# RRM2B (Ribonucleotide reductase regulatory TP53 inducible subunit M2B), Sus scrofa

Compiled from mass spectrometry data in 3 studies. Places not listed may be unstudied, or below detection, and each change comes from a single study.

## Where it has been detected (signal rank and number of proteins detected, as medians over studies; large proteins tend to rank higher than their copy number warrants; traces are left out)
pancreas: #3200 of 6900 (1 study)
pancreatic ductal organoids: #3500 of 8300 (1 study)
pituitary gland: #4100 of 6400 (1 study)